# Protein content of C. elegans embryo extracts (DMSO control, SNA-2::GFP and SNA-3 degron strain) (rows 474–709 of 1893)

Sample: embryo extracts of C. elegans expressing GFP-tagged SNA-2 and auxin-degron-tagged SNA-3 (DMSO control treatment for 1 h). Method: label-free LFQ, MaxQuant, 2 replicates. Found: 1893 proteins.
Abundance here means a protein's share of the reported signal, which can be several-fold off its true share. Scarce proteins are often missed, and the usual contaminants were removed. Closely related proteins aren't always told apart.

| rank | symbol | accession | protein name | abundance (%) |
| --- | --- | --- | --- | --- |
| 474 | tost-1 | Q18490 | Protein tost-1 | 0.024 |
| 475 | glrx-10 | Q9N456 | Glutaredoxin-1 | 0.024 |
| 476 | gln-3 | Q9U307 | Glutamine synthetase | 0.024 |
| 477 | snr-1 | Q17348 | Small nuclear ribonucleoprotein Sm D3 | 0.024 |
| 478 | xpo-1 | Q23089 | Importin N-terminal domain-containing protein | 0.024 |
| 479 | hpo-29 | Q8WTL6 | N-alpha-acetyltransferase 16, NatA auxiliary subunit | 0.024 |
| 480 | cysl-3 | O01592 | Cysteine synthase 3 | 0.024 |
| 481 | rpl-28 | Q21930 | Large ribosomal subunit protein eL28 | 0.024 |
| 482 | pdi-6 | Q11067 | Protein disulfide-isomerase A6 homolog | 0.024 |
| 483 | eif-1.a | Q9TXU7 | Eukaryotic translation initiation factor 4C | 0.024 |
| 484 | sec-24.1 | Q19371 | Protein transport protein Sec24C | 0.023 |
| 485 | rnp-4 | Q21832 | RNA-binding protein rnp-4 | 0.023 |
| 486 | let-418 | G5EBZ4 | Protein let-418 | 0.023 |
| 487 | nud-1 | G5EE74 | Nuclear migration protein nudC | 0.023 |
| 488 | CELE_M57.2 | Q9TYY0 | Geranylgeranyl transferase type-2 subunit alpha | 0.023 |
| 489 | nex-1 | G5EEA8 | Annexin | 0.023 |
| 490 | snr-3 | Q10013 | Probable small nuclear ribonucleoprotein Sm D1 | 0.023 |
| 491 | gyf-1 | Q09237 | GYF domain-containing protein gyf-1 | 0.023 |
| 492 | aagr-3 | Q20239 | Glucosidase II subunit alpha | 0.023 |
| 493 | fubl-2 | Q23487 | K Homology domain-containing protein | 0.023 |
| 494 | cysl-2 | O45679 | Bifunctional L-3-cyanoalanine synthase/cysteine synthase | 0.022 |
| 495 | Y57G11C.3 | O18229 | Putative 6-phosphogluconolactonase | 0.022 |
| 496 | pcca-1 | Q19842 | Propionyl-CoA carboxylase alpha chain, mitochondrial | 0.022 |
| 497 | teg-4 | O44985 | Splicing factor 3B subunit 3 | 0.022 |
| 498 | yop-1 | Q9N4G8 | Receptor expression-enhancing protein | 0.022 |
| 499 | CELE_F41G3.6 | Q20287 | DUF2013 domain-containing protein | 0.022 |
| 500 | fkb-1 | Q20107 | Peptidyl-prolyl cis-trans isomerase | 0.022 |
| 501 | erm-1 | G5EBK3 | Moesin/ezrin/radixin homolog 1 | 0.022 |
| 502 | CELE_T24B8.3 | Q22719 | Prothymosin alpha | 0.022 |
| 503 | gmps-1 | Q09580 | Probable GMP synthase [glutamine-hydrolyzing] | 0.022 |
| 504 | CELE_Y48G10A.1 | G5EF86 | S-formylglutathione hydrolase | 0.021 |
| 505 | rbm-3.1 | O45712 | RRM domain-containing protein | 0.021 |
| 506 | vbh-1 | Q65XX1 | RNA helicase | 0.021 |
| 507 | C06A6.4 | Q5WRS4 | Aminoacylase-1 | 0.021 |
| 508 | abce-1 | Q9U2K8 | ABC transporter, class E | 0.021 |
| 509 | hcp-1 | O76447 | HoloCentric chromosome binding Protein | 0.021 |
| 510 | unc-108 | A0A2C9C2Y0 | Ras-related protein Rab-2 | 0.021 |
| 511 | ife-1 | O45551 | Eukaryotic translation initiation factor 4E-1 | 0.021 |
| 512 | pck-1 | O44906 | Phosphoenolpyruvate carboxykinase [GTP] | 0.021 |
| 513 | ubql-1 | G5EFF7 | Ubiquilin | 0.021 |
| 514 | acdh-10 | Q22347 | Probable medium-chain specific acyl-CoA dehydrogenase 10, mitochondrial | 0.02 |
| 515 | ddx-15 | Q20875 | Pre-mRNA-splicing factor ATP-dependent RNA helicase ddx-15 | 0.02 |
| 516 | cra-1 | Q21986 | N-terminal acetyltransferase B complex subunit NAA25 homolog | 0.02 |
| 517 | nasp-1 | Q17886 | Protein NASP homolog 1 | 0.02 |
| 518 | csn-4 | Q9N359 | COP9 signalosome complex subunit 4 | 0.02 |
| 519 | arp-1 | Q9NA98 | Actin | 0.02 |
| 520 | csn-3 | Q9N425 | COP9 signalosome complex subunit 3 | 0.02 |
| 521 | larp-1 | D5MCN2 | La-related protein 1 | 0.02 |
| 522 | clic-1 | P90961 | Clathrin light chain | 0.02 |
| 523 | pqn-87 | G2HK03 | MATH domain-containing protein | 0.02 |
| 524 | csn-1 | Q9GS00 | COP9 signalosome complex subunit 1 | 0.02 |
| 525 | ubxn-3 | H2L056 | UBX domain-containing protein 3 | 0.02 |
| 526 | arf-5 | G5EFK4 | ADP-ribosylation factor | 0.02 |
| 527 | snu-13 | Q21568 | Small nuclear ribonucleoprotein associated homolog 13 | 0.02 |
| 528 | ncbp-1 | O01763 | Nuclear cap-binding protein subunit 1 | 0.02 |
| 529 | cey-1 | O62213 | CSD domain-containing protein | 0.02 |
| 530 | ubc-20 | Q9TZ69 | UBC core domain-containing protein | 0.02 |
| 531 | ubxn-1 | Q9TXH9 | UBX domain-containing protein 1 | 0.019 |
| 532 | dnj-12 | O45502 | DNaJ domain (Prokaryotic heat shock protein) | 0.019 |
| 533 | eif-2beta | Q21230 | Eukaryotic translation initiation factor 2 subunit 2 | 0.019 |
| 534 | pfd-2 | Q9N5M2 | Prefoldin subunit 2 | 0.019 |
| 535 | abcf-1 | Q19554 | ABC transporter domain-containing protein | 0.019 |
| 536 | ubxn-6 | Q8WTJ4 | UBX domain-containing protein 6 | 0.019 |
| 537 | CELE_F52B5.2 | Q20643 | Protein kinase domain-containing protein | 0.019 |
| 538 | C05D11.1 | P48053 | Uncharacterized protein C05D11.1 | 0.019 |
| 539 | ftn-2 | Q9TYS3 | Ferritin | 0.019 |
| 540 | ttx-7 | Q19420 | Inositol monophosphatase ttx-7 | 0.019 |
| 541 | plk-1 | P34331 | Serine/threonine-protein kinase plk-1 | 0.019 |
| 542 | unc-54 | P02566 | Myosin-4 | 0.019 |
| 543 | eif-3.G | Q19706 | Eukaryotic translation initiation factor 3 subunit G | 0.019 |
| 544 | fbp-1 | G5EBJ7 | Fructose-1,6-bisphosphatase isozyme 2 | 0.019 |
| 545 | CELE_T05F1.2 | Q9XUR4 | F-box associated domain-containing protein | 0.019 |
| 546 | acdh-12 | Q19057 | Very long-chain specific acyl-CoA dehydrogenase, mitochondrial | 0.019 |
| 547 | alh-8 | P52713 | Probable methylmalonate-semialdehyde/malonate-semialdehyde dehydrogenase [acylating], mitochondrial | 0.019 |
| 548 | T20B12.7 | P41847 | Anamorsin homolog | 0.019 |
| 549 | npp-21 | A0A486WX27 | TPR_MLP1_2 domain-containing protein | 0.018 |
| 550 | ath-1 | A0A061ACY0 | palmitoyl-protein hydrolase | 0.018 |
| 551 | tth-1 | O17389 | Thymosin beta | 0.018 |
| 552 | tcc-1 | Q9GRZ9 | Ribosome-binding protein 1 | 0.018 |
| 553 | got-2.1 | O01804 | Aspartate aminotransferase | 0.018 |
| 554 | nsun-2 | Q9BL15 | tRNA (cytosine(34)-C(5))-methyltransferase | 0.018 |
| 555 | cas-1 | Q95YA9 | Adenylyl cyclase-associated protein | 0.018 |
| 556 | ltah-1.1 | G5EFT4 | Aminopeptidase ltah-1.1 | 0.018 |
| 557 | Y37D8A.2 | Q9XWV2 | Putative phospholipase B-like 1 | 0.018 |
| 558 | sod-2 | P31161 | Superoxide dismutase [Mn] 1, mitochondrial | 0.018 |
| 559 | oatr-1 | Q18040 | Probable ornithine aminotransferase, mitochondrial | 0.018 |
| 560 | rpb-2 | Q10578 | DNA-directed RNA polymerase II subunit RPB2 | 0.018 |
| 561 | pccb-1 | Q20676 | Propionyl-CoA carboxylase beta chain, mitochondrial | 0.018 |
| 562 | ctl-1 | O61235 | Catalase-2 | 0.017 |
| 563 | spr-2 | Q18240 | Suppressor of presenilin-2 | 0.017 |
| 564 | rab-11.1 | O01803 | Ras-related protein rab-11.1 | 0.017 |
| 565 | gsk-3 | Q9U2Q9 | Glycogen synthase kinase-3 | 0.017 |
| 566 | mek-1 | Q21307 | Dual specificity mitogen-activated protein kinase kinase mek-1 | 0.017 |
| 567 | pdhb-1 | O44451 | Pyruvate dehydrogenase E1 component subunit beta, mitochondrial | 0.017 |
| 568 | F10C2.4 | P90829 | DNA polymerase delta catalytic subunit | 0.017 |
| 569 | sym-1 | G5EFP4 | Leucine-rich repeat-containing protein let-4 | 0.017 |
| 570 | CELE_F53F1.2 | P91997 | NADP-dependent oxidoreductase domain-containing protein | 0.017 |
| 571 | srpa-72 | P91240 | Signal recognition particle subunit SRP72 | 0.017 |
| 572 | adr-1 | Q9U3D6 | A-to-I RNA editing regulator adr-1 | 0.017 |
| 573 | szy-2 | Q9N537 | Protein phosphatase inhibitor 2 | 0.017 |
| 574 | dnj-11 | Q94216 | DnaJ homolog subfamily C member 2 | 0.017 |
| 575 | CELE_T19B10.2 | Q22562 | DUF19 domain-containing protein | 0.017 |
| 576 | hadb-1 | P34255 | Probable 3-ketoacyl-CoA thiolase | 0.016 |
| 577 | ribo-1 | Q9GZH4 | Dolichyl-diphosphooligosaccharide--protein glycosyltransferase subunit 1 | 0.016 |
| 578 | C27H6.8 | O17606 | MYG1 protein C27H6.8 | 0.016 |
| 579 | cap-1 | P34685 | F-actin-capping protein subunit alpha | 0.016 |
| 580 | prdx-6 | Q8MXT1 | Thioredoxin domain-containing protein | 0.016 |
| 581 | trap-4 | Q9U238 | Translocon-associated protein subunit delta | 0.016 |
| 582 | cdk-1 | P34556 | Cyclin-dependent kinase 1 | 0.016 |
| 583 | ppm-1.G | P49595 | Protein phosphatase ppm-1.G | 0.016 |
| 584 | W03F9.1 | O16999 | Zinc finger protein ZPR1 homolog | 0.016 |
| 585 | CELE_Y53G8AR.6 | Q9N3G0 | SAP domain-containing protein | 0.016 |
| 586 | fnta-1 | O44501 | Protein farnesyltransferase/geranylgeranyltransferase type-1 subunit alpha | 0.016 |
| 587 | C32D5.8 | Q65ZJ7 | protein-disulfide reductase | 0.016 |
| 588 | rsp-2 | Q23120 | Probable splicing factor, arginine/serine-rich 2 | 0.016 |
| 589 | rmd-1 | P34560 | Regulator of microtubule dynamics protein 1 | 0.016 |
| 590 | suca-1 | P53588 | Succinate--CoA ligase [ADP-forming] subunit beta, mitochondrial | 0.016 |
| 591 | gln-5 | Q9XVU2 | glutamine synthetase | 0.016 |
| 592 | sup-36 | Q94207 | SUPpressor | 0.016 |
| 593 | skr-1 | G5ECU1 | Skp1-related protein | 0.016 |
| 594 | rpt-6 | Q9XTT9 | 26S proteasome regulatory subunit 8 | 0.016 |
| 595 | eif-3.H | O01974 | Eukaryotic translation initiation factor 3 subunit H | 0.016 |
| 596 | asna-1 | P30632 | ATPase asna-1 | 0.016 |
| 597 | mog-2 | Q9BLB6 | Probable U2 small nuclear ribonucleoprotein A' | 0.016 |
| 598 | rab-6.1/rab-6.2 | P34213 | Ras-related protein rab-6.1 | 0.016 |
| 599 | vha-11 | Q9XXU9 | V-type proton ATPase subunit C | 0.016 |
| 600 | fib-1 | Q22053 | rRNA 2'-O-methyltransferase fibrillarin | 0.016 |
| 601 | cul-1 | Q17389 | Cullin-1 | 0.016 |
| 602 | cope-1 | O62246 | Coatomer subunit epsilon | 0.016 |
| 603 | cpn-3 | O01542 | Calponin-homology (CH) domain-containing protein | 0.016 |
| 604 | CELE_T05H10.1 | Q22240 | Ubiquitin carboxyl-terminal hydrolase | 0.016 |
| 605 | abcf-3 | Q20306 | ABC transporter domain-containing protein | 0.015 |
| 606 | cpn-1 | G5EFB5 | CPN-1 | 0.015 |
| 607 | uaf-1 | P90978 | Splicing factor U2AF 65 kDa subunit | 0.015 |
| 608 | aos-1 | Q17820 | SUMO-activating enzyme subunit aos-1 | 0.015 |
| 609 | umps-1 | G5EDZ2 | Uridine 5'-monophosphate synthase | 0.015 |
| 610 | otub-1 | Q9XVR6 | Ubiquitin thioesterase otubain-like | 0.015 |
| 611 | ebp-2 | Q9XXA2 | Calponin homology domain-containing protein | 0.015 |
| 612 | ama-1 | P16356 | DNA-directed RNA polymerase II subunit RPB1 | 0.015 |
| 613 | hrpk-1 | P91277 | Heterogeneous nuclear ribonucleoprotein K homolog | 0.015 |
| 614 | dnc-2 | Q09248 | Probable dynactin subunit 2 | 0.015 |
| 615 | ecps-1 | Q18983 | Proteasome component Ecm29 N-terminal domain-containing protein | 0.015 |
| 616 | CELE_T12D8.10 | Q69ZI6 | BolA family protein | 0.015 |
| 617 | kat-1 | Q22100 | Acetyl-CoA acetyltransferase homolog, mitochondrial | 0.015 |
| 618 | mtre-1 | Q09347 | Uncharacterized protein mtre-1 | 0.015 |
| 619 | unc-70 | E0AHA7 | Spectrin beta chain | 0.015 |
| 620 | CELE_T28D6.6 | G5EGL2 | Developmentally-regulated GTP-binding protein 1 | 0.015 |
| 621 | ran-2 | P34342 | Ran GTPase-activating protein 2 | 0.015 |
| 622 | dohh-1 | Q17949 | Deoxyhypusine hydroxylase | 0.015 |
| 623 | ccr-4 | B3GWC3 | poly(A)-specific ribonuclease | 0.015 |
| 624 | rop-1 | Q27274 | RNA-binding protein RO60 | 0.014 |
| 625 | F26H9.5 | P91856 | Probable phosphoserine aminotransferase | 0.014 |
| 626 | B0035.3 | Q17432 | Macro domain-containing protein | 0.014 |
| 627 | hint-1 | P53795 | Histidine triad nucleotide-binding protein 1 | 0.014 |
| 628 | dlat-1 | Q19749 | Dihydrolipoyllysine-residue acetyltransferase component of pyruvate dehydrogenase complex, mitochondrial | 0.014 |
| 629 | pyc-1 | O17732 | Pyruvate carboxylase 1 | 0.014 |
| 630 | txdc-9 | Q11183 | Thioredoxin domain-containing protein 9 | 0.014 |
| 631 | sds-22 | P45969 | Protein phosphatase 1 regulatory subunit SDS22 homolog | 0.014 |
| 632 | sftb-1 | G5EEQ8 | Splicing factor 3B subunit 1 domain-containing protein | 0.014 |
| 633 | ppw-1 | Q86NJ8 | Piwi-like protein | 0.014 |
| 634 | unc-116 | P34540 | Kinesin heavy chain | 0.014 |
| 635 | hat-1 | Q21484 | Histone acetyltransferase type B catalytic subunit | 0.014 |
| 636 | anc-1 | Q9N4M4 | Nuclear anchorage protein 1 | 0.014 |
| 637 | cyc-2.1 | P19974 | Cytochrome c 2.1 | 0.014 |
| 638 | vps-4 | Q9BL83 | vesicle-fusing ATPase | 0.014 |
| 639 | attf-2 | O17406 | AT hook Transcription Factor family | 0.014 |
| 640 | CELE_Y53G8AR.9 | Q9N3F7 | C3H1-type domain-containing protein | 0.014 |
| 641 | F13E6.1 | P55326 | Uncharacterized protein F13E6.1 | 0.014 |
| 642 | txdc-17 | Q9BL27 | Thioredoxin domain-containing protein 17 | 0.014 |
| 643 | elb-1 | G5ECR7 | RNA polymerase II transcription factor SIII p18 subunit | 0.014 |
| 644 | metl-13 | Q17539 | Methyltransferase domain-containing protein | 0.014 |
| 645 | ubq-2/ubq-1 | P49632 | Ubiquitin-ribosomal protein eL40 fusion protein | 0.014 |
| 646 | arx-2 | P53489 | Actin-related protein 2 | 0.014 |
| 647 | rpac-40 | Q9UAY9 | DNA-directed RNA polymerases I and III subunit RPAC1 | 0.014 |
| 648 | F37H8.5 | O17861 | GILT-like protein F37H8.5 | 0.013 |
| 649 | mbf-1 | Q9XTV4 | HTH cro/C1-type domain-containing protein | 0.013 |
| 650 | alh-3 | G5ECV9 | 10-formyltetrahydrofolate dehydrogenase | 0.013 |
| 651 | swsn-1 | H8ESF3 | SWI/SNF complex subunit SMARCC2 | 0.013 |
| 652 | lpr-3 | G5EEA2 | LiPocalin-Related protein | 0.013 |
| 653 | glrx-3 | H2KZJ5 | Glutaredoxin 3 | 0.013 |
| 654 | mlc-4 | Q09510 | Myosin regulatory light chain | 0.013 |
| 655 | sqt-3 | P08124 | Cuticle collagen 1 | 0.013 |
| 656 | ttr-6 | O17345 | Transthyretin-like family protein | 0.013 |
| 657 | skr-7 | G5EDY3 | Skp1-related protein | 0.013 |
| 658 | arx-4 | Q8WTM6 | Probable actin-related protein 2/3 complex subunit 2 | 0.013 |
| 659 | ife-3 | O61955 | Eukaryotic translation initiation factor 4E-3 | 0.013 |
| 660 | elc-1 | Q9BKS1 | Elongin-C | 0.013 |
| 661 | CELE_F21D5.7 | G5EE80 | Signal recognition particle 54 kDa protein | 0.013 |
| 662 | prp-21 | G5ECL3 | Pre-RNA processing 21 | 0.013 |
| 663 | ubc-12 | Q9XVK5 | NEDD8-conjugating enzyme ubc-12 | 0.013 |
| 664 | mlt-11 | B9WRT9 | Papilin | 0.013 |
| 665 | cdd-2 | Q20628 | Cytidine deaminase | 0.013 |
| 666 | crn-1 | Q9N3T2 | Flap endonuclease 1 | 0.013 |
| 667 | lam-1 | O44565 | Laminin subunit beta-1 | 0.013 |
| 668 | CELE_F42A10.5 | Q20310 | Protein CDV3 homolog | 0.013 |
| 669 | ned-8 | Q93725 | Ubiquitin-like protein NEDD8 | 0.013 |
| 670 | ubc-13 | Q95XX0 | Ubiquitin-conjugating enzyme E2 13 | 0.013 |
| 671 | csn-6 | Q95PZ0 | COP9 signalosome complex subunit 6 | 0.013 |
| 672 | calu-1 | G5EBH7 | Reticulocalbin-3 | 0.013 |
| 673 | lsm-7 | Q23543 | U6 snRNA-associated Sm-like protein LSm7 | 0.012 |
| 674 | ensa-1 | Q9XU56 | mRNA stability protein | 0.012 |
| 675 | spd-5 | P91349 | Spindle-defective protein 5 | 0.012 |
| 676 | alx-1 | P34552 | Apoptosis-linked gene 2-interacting protein X 1 | 0.012 |
| 677 | pod-1 | K8ESK9 | Coronin-7 | 0.012 |
| 678 | dpf-4 | Q19086 | Peptidase S9 prolyl oligopeptidase catalytic domain-containing protein | 0.012 |
| 679 | mtm-3 | Q22712 | Phosphatidylinositol-3,5-bisphosphate 3-phosphatase MTMR3 | 0.012 |
| 680 | usip-1 | Q23652 | U6 snRNA-specific terminal uridylyltransferase | 0.012 |
| 681 | dcn-1 | Q9U3C8 | Defective in cullin neddylation protein 1 | 0.012 |
| 682 | kin-19 | P42168 | Casein kinase I isoform alpha | 0.012 |
| 683 | pfd-6 | P52554 | Probable prefoldin subunit 6 | 0.012 |
| 684 | C37C3.2 | Q22918 | Eukaryotic translation initiation factor 5 | 0.012 |
| 685 | rml-3 | Q17993 | dTDP-4-dehydrorhamnose 3,5-epimerase | 0.012 |
| 686 | pfd-3 | O18054 | Probable prefoldin subunit 3 | 0.012 |
| 687 | ubr-5 | G5EDT9 | E3 ubiquitin-protein ligase UBR5 | 0.012 |
| 688 | mtr-4 | Q23223 | mRNA transport homolog 4 | 0.012 |
| 689 | nep-1 | Q18673 | Neprilysin-1 | 0.012 |
| 690 | arx-1 | Q9N4I0 | Actin-related protein 3 | 0.012 |
| 691 | tbh-1 | Q9XTQ6 | Tyramine beta-hydroxylase | 0.012 |
| 692 | eif-1 | Q967F1 | SUI1 domain-containing protein | 0.012 |
| 693 | snr-5 | P34659 | Probable small nuclear ribonucleoprotein F | 0.012 |
| 694 | rsp-6 | Q18409 | Probable splicing factor, arginine/serine-rich 6 | 0.012 |
| 695 | ubc-7 | P34477 | Probable ubiquitin-conjugating enzyme E2 7 | 0.012 |
| 696 | pab-2 | Q19579 | Polyadenylate-binding protein | 0.012 |
| 697 | ttll-12 | Q09512 | Tubulin--tyrosine ligase-like protein 12 | 0.012 |
| 698 | xpo-7 | Q18476 | Exportin-7 | 0.012 |
| 699 | snap-1 | Q18921 | Alpha-soluble NSF attachment protein | 0.012 |
| 700 | ldh-1 | Q27888 | L-lactate dehydrogenase | 0.012 |
| 701 | akt-1 | Q17941 | Serine/threonine-protein kinase akt-1 | 0.011 |
| 702 | vha-9 | Q23680 | Probable V-type proton ATPase subunit F | 0.011 |
| 703 | goa-1 | P51875 | Guanine nucleotide-binding protein G(o) subunit alpha | 0.011 |
| 704 | map-1 | Q965Y1 | Methionine aminopeptidase 1 | 0.011 |
| 705 | CELE_F13C5.2 | O76561 | Bromo domain-containing protein | 0.011 |
| 706 | gpx-2 | O62327 | Glutathione peroxidase 2 | 0.011 |
| 707 | vps-32.1 | Q18886 | Charged multivesicular body protein 4b | 0.011 |
| 708 | dyn-1 | P39055 | Dynamin | 0.011 |
| 709 | faah-4 | Q9U217 | Monoglyceride lipase faah-4 | 0.011 |